NARF (Nuclear prelamin A recognition factor) in Homo sapiens

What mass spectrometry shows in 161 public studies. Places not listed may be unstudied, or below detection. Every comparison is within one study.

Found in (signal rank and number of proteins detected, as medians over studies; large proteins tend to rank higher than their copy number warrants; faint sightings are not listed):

* PC-3 cells; #2400 of 8300 (2 studies, 690 to 4100)
* intestinal organoid monolayers (Homo sapiens with microbial community); #2600 of 6300 (1 study)
* OPM-2 cells; #2900 of 8100 (1 study)
* Ramos cells; #2800 of 6800 (1 study)
* MOLT-4 cells; #2700 of 6100 (1 study)
* embryoid bodies; #2900 of 7200 (1 study)
* MFM223 and MDA-MB-231 cells; #2900 of 6900 (1 study)
* trophectoderm-like cells; #3200 of 8600 (1 study)
* intestinal organoid monolayers; #2800 of 6300 (1 study)
* lung endothelial cells; #3400 of 8500 (1 study)
* NCI-H929 cells; #3400 of 8500 (1 study)
* UT-7 cells; #2900 of 5900 (1 study)
* soleus muscle; #2800 of 5800 (1 study)
* H460 cells; #3000 of 6500 (1 study)
* K562 cells; #3100 of 6200 (16 studies, middle half 2600 to 3500)
* JJN-3 cells; #3600 of 8400 (1 study)
* OCI-Ly1 cells; #3500 of 7900 (1 study)
* HUVEC; #3800 of 8500 (1 study)
* imBMEP-A cells; #2400 of 3500 (1 study)
* cardiac endothelial cells; #3800 of 8400 (1 study)
* Ewing sarcoma cells; #3600 of 7300 (1 study)
* kidney endothelial cells; #3900 of 8500 (1 study)
* foreskin fibroblasts; #4000 of 9000 (1 study)
* NCI-H660 cells; #4100 of 9500 (1 study)
* blood outgrowth endothelial cells; #3800 of 8300 (1 study)
* brain endothelial cells; #3900 of 8500 (1 study)
* induced pluripotent stem cells; #3800 of 7900 (4 studies, 3600 to 5200)
* HFFF-TERT fibroblasts (Homo sapiens with Human betaherpesvirus 5); #3800 of 7800 (1 study)
* 1321N1 cells; #4500 of 11000 (1 study)
* liver endothelial cells; #4000 of 8400 (1 study)
* aortic endothelial cells; #4000 of 8600 (1 study)
* MAST109 cells; #4100 of 8700 (1 study)
* MEL202 R625G-DEG cells; #3900 of 7900 (1 study)
* SH-SY5Y cells; #4200 of 9000 (6 studies, 3600 to 4900)
* embryonic stem cells; #4200 of 9300 (2 studies, 3900 to 4600)
* LP-1 cells; #4100 of 8100 (1 study)
* double-positive cells; #3500 of 5800 (1 study)
* HAP1 cells; #3900 of 7100 (3 studies, 3600 to 5200)
* SEM cells; #4200 of 8100 (1 study)
* stem cell-derived islets; #3300 of 4700 (1 study)
* neural progenitor cells; #3600 of 5700 (1 study)
* MV4-11 cells; #4400 of 8400 (2 studies, 3900 to 4900)
* SET-2 cells; #3700 of 5900 (1 study)
* COR-L24 cells; #4500 of 8500 (1 study)
* melanoma; #4200 of 7400 (2 studies, 3400 to 5000)
* AML cells; #4000 of 6600 (1 study)
* MDA-MB-468 cells; #5100 of 11000 (1 study)
* U2OS cells; #4300 of 7700 (4 studies, 3100 to 5300)
* SW480 cells; #4400 of 7900 (5 studies, 3600 to 5800)
* fibroblasts (Homo sapiens with Human betaherpesvirus 5); #4100 of 6900 (1 study)
* neurons; #3800 of 5800 (1 study)
* LNCaP cells; #4700 of 8800 (1 study)
* iPSC-derived cardiomyocytes; #5300 of 11000 (1 study)
* MelJuSo cells; #4100 of 6700 (1 study)
* BT-474 cells; #4500 of 8000 (2 studies, 3700 to 5400)
* MIA PaCa-2 cells; #4000 of 6100 (2 studies, 3400 to 4700)
* Huh7 cells; #5100 of 9800 (3 studies, 4900 to 5700)
* lymphoma cell lines; #5000 of 9100 (1 study)
* ovarian tumor; #5000 of 8900 (1 study)
* HEK293 cells; #4800 of 8100 (7 studies, 3400 to 5700)
* HEK293T cells; #4800 of 8100 (8 studies, middle half 4200 to 5100)
* KM12C cells; #4400 of 6800 (1 study)
* MM.1S cells; #4700 of 7600 (2 studies, 4500 to 4800)
* Mast97 cells; #5000 of 8700 (1 study)
* NB1 cells; #4900 of 8300 (2 studies, 4100 to 5800)
* Flp-In T-REx 293 cells; #4900 of 8300 (1 study)
* colon cancer cells; #4300 of 6100 (1 study)
* KBM-7 cells; #4700 of 7500 (1 study)
* SW620 cells; #4700 of 7300 (2 studies, 4000 to 5400)
* SK-N-BE(2) cells; #4800 of 7600 (1 study)
* OECM-1 cells; #4500 of 6700 (1 study)
* colon organoids; #4800 of 7500 (1 study)
* HT-1080 cells; #5300 of 8900 (1 study)
* A549 cells; #5000 of 7900 (5 studies, 2500 to 5900)
* MCF-7 cells; #4900 of 7700 (4 studies, 3600 to 5800)
* HCT116 cells; #5100 of 8300 (4 studies, 4300 to 5200)
* cerebral organoids; #4800 of 7300 (2 studies, 4700 to 5000)
* LM2 cells; #4800 of 7100 (1 study)
* Jurkat cells; #5200 of 8100 (4 studies, 3000 to 5400)
* T-ALL cells; #5000 of 7500 (1 study)
* OVCAR-3 cells; #5000 of 7300 (1 study)
* RKO cells; #5100 of 7400 (1 study)
* LS180 cells; #6100 of 11000 (1 study)
* iPSC-derived neuronal cells; #5200 of 7600 (1 study)
* RC-K8 cells; #5200 of 7800 (1 study)
* medulloblastoma; #5400 of 8200 (1 study)
* medulloblastoma tumor; #5500 of 8300 (1 study)
* SK-MEL-28 cells; #6300 of 11000 (1 study)
* lentoid bodies; #5800 of 8700 (1 study)
* lung; #6000 of 8800 (1 study)
* iPSC-derived dopaminergic neurons; #6000 of 8800 (1 study)
* D283 Med cells; #6300 of 9600 (1 study)
* Merkel cell carcinoma xenograft tumor (Homo sapiens with Mus musculus); #6800 of 11000 (1 study)
* MDA-MB-231 cells; #6500 of 9400 (1 study)

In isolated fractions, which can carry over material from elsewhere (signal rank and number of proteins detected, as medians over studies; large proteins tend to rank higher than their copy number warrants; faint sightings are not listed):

* colorectal cancer organoids, culture medium; #960 of 3700 (1 study)

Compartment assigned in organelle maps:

* nucleus; Flp-In 293 cells
* cytosol (UniProt gives nucleus); HEK293 cells

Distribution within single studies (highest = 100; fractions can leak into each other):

* haematopoietic and lymphoid cancer cell lines 100, endometrium cancer cell lines 51, skin cancer cell lines 46, prostate cancer cell lines 45, down to biliary tract cancer cell lines 18
* LCC2 cells 100, HCC1954 cells 65, MCF7 cells 61, SK-BR-3 cells 57, down to HCC70 cells 34
* SUM149PT cells 100, MDA-MB-157 cells 56, MCF7 cells 56, CAL-51 cells 53, down to BT-20 cells 31
* embryoid bodies 100, induced pluripotent stem cells 73, foreskin fibroblasts 19
* UT-7 cells 100, SET-2 cells 57, MM6 cells 34, KG-1a cells 32, down to PL-21 cells 10
* COR-L24 cells 100, KYSE-270 cells 24

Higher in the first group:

* primary B cells isolated from human peripheral blood and cultured; EBV infection (4 days) vs uninfected: 1.8-fold (n=3)
* primary B cells isolated from human peripheral blood and cultured; EBV infection (7 days) vs uninfected: 2.2-fold (n=3)
* primary B cells isolated from human peripheral blood and cultured; EBV infection (14 days) vs uninfected: 2.3-fold (n=3)
* cultured human cells (FamC set); Torin vs DMSO: 1.3-fold (n=4)
* embryoid bodies differentiated from human hi12 iPSCs vs human hi12 induced pluripotent stem cells; embryoid bodies vs iPSCs: 1.4-fold (n=3)
* human Hap1 cells; chloroquine vs untreated, both DDI2 knockout: 1.5-fold (n=2)
* human Flp-In T-REx HEK293 cells inducibly expressing V5-FLAG-tagged GCase or empty vector; E326K GCase overexpression vs empty vector: 1.4-fold (n=2)
* human HEK293T cells; chronic heat stress 39 °C for 1 day vs 37 °C, wild type: 2.1-fold (n=3)
* human HEK293T cells; MG132 vs DMSO in cysteine-free medium: 1.6-fold (n=4)
* human HFFF-TERT fibroblasts; MG132 (from 2 h after infection) vs no MG132, in vaccinia virus infection at 12 h: 1.4-fold (n=3)
* day-12 induced neurons derived from human H9 embryonic stem cells; FAM134A/B/C triple knockout vs wild type: 1.5-fold (n=3)
* day-12 induced neurons derived from human H9 embryonic stem cells; FAM134A/B/C and TEX264 quadruple knockout vs wild type: 1.3-fold (n=3)
* day-12 induced neurons derived from human H9 embryonic stem cells; FAM134A/B/C, TEX264 and CCPG1 quintuple knockout vs wild type: 1.8-fold (n=3)
* day-12 induced neurons derived from human H9 embryonic stem cells; CCPG1 loss added to FAM134A/B/C and TEX264 quadruple knockout (quintuple vs quadruple knockout): 1.3-fold (n=3)
* human JMSU1 bladder cancer cells; erdafitinib-resistant vs parental: 1.7-fold (n=3)
* human K562 cells with SNORD127 gene inactivated; PMA vs untreated, in SNORD127-inactivated cells: 1.9-fold (n=3)
* human K562 cells with SNORD98 gene inactivated; PMA vs untreated, in SNORD98-inactivated cells: 2.1-fold (n=4)
* human K562 cells with SNORD91A gene inactivated; PMA vs untreated, in SNORD91A-inactivated cells: 1.6-fold (n=4)
* early-stage non-small cell lung cancer tumours; large cell neuroendocrine carcinoma vs adenocarcinoma: 1.8-fold (n=10)
* human NB1 neuroblastoma cells; ALKAL2 (24 h) vs untreated: 1.4-fold (n=2)
* human pluripotent stem cells differentiating into cerebral organoids; 4 days vs 0 min of differentiation: 1.6-fold (n=4)
* human pluripotent stem cells differentiating into cerebral organoids; 8 days vs 0 min of differentiation: 1.6-fold (n=4)
* human SW1222 colorectal cancer cells; hypoxia vs normoxia, both at pH 7.4: 2.8-fold (n=3)
* human SW1222 colorectal cancer cells; hypoxia vs normoxia, both at pH 6.4: 2-fold (n=3)
* human VCaP prostate cancer cells after 2 days in hormone-deprived medium; 1 nM R1881 for 14 h vs DMSO: 2.4-fold (n=3)
* human VCaP prostate cancer cells after 2 days in hormone-deprived medium; 1 nM R1881 for 28 h vs DMSO: 3-fold (n=3)

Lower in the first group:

* human A549 lung adenocarcinoma cells; bleomycin (60 ug/mL, 72 h) vs DMSO control: 1.9-fold (n=5)
* human A673 Ewing sarcoma cells; 3D culture vs 2D adherent culture, control shGFP cells: 1.8-fold (n=3)
* cultured human cancer cells; IMT1 (96 h) vs untreated: 2-fold (n=5)
* embryoid bodies differentiated from human HS980 embryonic stem cells vs human HS980 embryonic stem cells; embryoid body differentiation vs undifferentiated stem cells: 1.4-fold (n=3)
* human GSC456 glioblastoma stem cells; YRDC knockdown vs control knockdown, both in high threonine medium: 1.5-fold (n=4)
* human HCC827 lung adenocarcinoma cells; gefitinib-resistant HCC827/GR vs parental HCC827: quantified only in HCC827 parental (n=3)
* human HCT116 colorectal cancer cells; BRG1 knockout after 8 months vs early time point: 1.3-fold (n=2)
* human HCT-116 colon cancer cells; CB039 (24 h) vs DMSO: 1.7-fold (n=4)
* human HCT116 cells with auxin-inducible degron-tagged UPF1; auxin-induced UPF1 depletion (12 h) vs DMSO: 1.5-fold (n=3)
* human HCT116 cells with auxin-inducible degron-tagged UPF1; auxin-induced UPF1 depletion (24 h) vs DMSO: 1.6-fold (n=4)
* human HEK293 cells; BI03058451 (1 µM, 24 h) vs DMSO: 1.4-fold (n=3)
* human HEK293 cells; cycloheximide (100 µg/ml, 24 h) vs DMSO: 1.4-fold (n=3)
* human HEK293 cells; CC-885 (1 µM, 24 h) vs DMSO: 1.4-fold (n=3)
* human HEK293 cells; ATP5F1B knockout vs wild type: 1.5-fold (n=3)
* human HEK cells with inducible His-tagged SPG7; doxycycline-induced SPG7 E409Q vs uninduced (DMSO): 1.8-fold (n=5)
* human HMC3 microglial cells; narciclasine (24 h) vs DMSO: 2-fold (n=3)
* human HMC3 microglial cells; Torin2 (24 h) vs DMSO: 2.5-fold (n=3)
* H9 human embryonic stem cells differentiating into induced neurons by NGN2 induction; day 4 vs day 0 of neuronal differentiation: 1.3-fold (n=2)
* human iPSC-derived cells carrying doxycycline-inducible NGN2, cultured feeder-free; day 14 of neuronal induction vs undifferentiated iPSCs: 2.2-fold (n=3)
* human induced pluripotent stem cells 201B7 vs human dermal fibroblasts HDF1388 in culture; iPSC 201B7 vs parental dermal fibroblasts: 3.9-fold (n=3)
* human KOLF2.1J iPSCs differentiated into neurons in culture; day 10 of neuronal differentiation vs undifferentiated iPSCs: 2.5-fold (n=5)
* human KOLF2.1J iPSCs differentiated into neurons in culture; day 14 of neuronal differentiation vs undifferentiated iPSCs: 3.1-fold (n=5)
* human KOLF2.1J iPSCs differentiated into neurons in culture; day 21 of neuronal differentiation vs undifferentiated iPSCs: 4.4-fold (n=5)
* human KOLF2.1J iPSCs differentiated into neurons in culture; day 28 of neuronal differentiation vs undifferentiated iPSCs: 2.4-fold (n=5)
* human K029A melanoma cells; chronic BRAF-inhibitor resistant vs parental, both DMSO-treated: 1.5-fold (n=3)
* human K562 cells; 10-fold excess cysteine vs complete medium (24 h): 1.7-fold (n=4)
* human LNCaP cells; compound T (48 h) vs DMSO: quantified only in LNCaP DMSO (n=3)
* human MCF7 breast cancer cells; long-term estrogen-deprived (LTED) vs parental, both serum-starved and unstimulated: 1.8-fold (n=3)
* human MCF7 breast cancer cells; tamoxifen-resistant (TAMR) vs parental, both serum-starved and unstimulated: 1.6-fold (n=3)
* human MCF7 breast cancer cells; long-term estrogen-deprived (LTED) cells in their own estrogen-free medium vs parental cells in normal medium: 1.7-fold (n=3)
* human MCF7 breast cancer cells; long-term estrogen deprivation vs parental regular medium: 2.4-fold (n=3)
* human MDA-MB-231 breast cancer cells; CD44 siRNA knockdown vs control: 1.7-fold (n=3)
* human MDA-MB-231 breast cancer cells; palbociclib (7 days) vs DMSO, in serum-containing medium: 1.4-fold (n=2)
* human MDA-MB-231 breast cancer cells; palbociclib (7 days) vs DMSO, serum-free medium for the last 24 h: 1.8-fold (n=3)
* human MM.1S multiple myeloma cells; E14 (1 µM, 18 h) vs DMSO: 2.2-fold (n=4)
* human NB1 neuroblastoma cells; ALKAL2 with lorlatinib vs ALKAL2 alone, 24 h: 1.4-fold (n=2)
* human NCI-H660 cells; compound T (48 h) vs DMSO: 1.6-fold (n=3)
* human OCI-Ly18 diffuse large B cell lymphoma cells; DOT1L inhibitor plus EZH2 inhibitor vs DMSO: 1.7-fold (n=4)
* human OMM2.5 uveal melanoma cells expressing Cas9 with a doxycycline-inducible CDS2 sgRNA; doxycycline-induced CDS2 knockout vs DMSO vehicle: 1.8-fold (n=3)
* human PC3 cells; compound T (48 h) vs DMSO: quantified only in PC3 DMSO (n=3)
* human induced pluripotent stem cell-derived retinal pigment epithelium monolayers; 12 h after enzymatic dissociation vs undissociated monolayer: 1.3-fold (n=3)
* human SEM B-cell acute lymphoblastic leukemia cells carrying an auxin-inducible degron on CTCF; CTCF degradation by IAA (48 h) vs untreated: 1.4-fold (n=3)
* human SH-SY5Y neuroblastoma cells; differentiation for 10 days vs undifferentiated, wild type: 1.6-fold (n=3)
* human SK-N-BE2 neuroblastoma cells; VZV infection (22 h) vs uninfected: quantified only in uninfected (n=4)
* human SU-DHL-6 diffuse large B cell lymphoma cells; EZH2 inhibitor vs DMSO: 1.6-fold (n=4)
* human VL-17A cells (HepG2 derivative overexpressing alcohol dehydrogenase and CYP2E1); 100 mM ethanol for 48 h vs untreated: 1.8-fold (n=5)

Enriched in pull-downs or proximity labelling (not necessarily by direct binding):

* glutathione-Sepharose pull-downs from human 293T cell lysate; GST-Spike tail (1237-1273) pull-down vs GST alone: quantified only in Full tail (n=3)
* anti-FLAG pull-downs from human HEK293T cells; NUDT5-3xFlag pull-down vs untagged control pull-down: 3.5-fold (n=3, technical repeats)
* anti-FLAG pull-downs from human HEK293T cells; NUDT5 Y74F-3xFlag pull-down vs untagged control pull-down: 4.6-fold (n=3, technical repeats)

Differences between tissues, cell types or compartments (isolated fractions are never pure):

* Homo sapiens CD4+ T cells; nucleus vs cytosol, resting cells: 1.7-fold lower (n=3)
* Homo sapiens CD4+ T cells; membrane/organelle fraction vs cytosol, resting cells: 1.5-fold lower (n=3)
* Homo sapiens; fibroblasts vs iPSCs: 3.3-fold lower (n=3)

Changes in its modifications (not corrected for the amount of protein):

* S29 phosphorylation (Q9UHQ1): human OVCAR5 ovarian cancer cells; cisplatin for 24 h vs untreated, V5 control cells: quantified only in V5 cisplatin 24h (n=4)
* S29 phosphorylation (Q9UHQ1): human pluripotent stem cells differentiating into cerebral organoids; 4 days vs 0 min of differentiation: 1.6-fold higher (n=4)
* S29 phosphorylation (Q9UHQ1): human pluripotent stem cells differentiating into cerebral organoids; 8 days vs 0 min of differentiation: 1.4-fold higher (n=4)
* S451 phosphorylation (Q9UHQ1): human pancreatic ductal adenocarcinoma cells; copanlisib (24 h) vs vehicle control (24 h): 3.1-fold lower (n=3)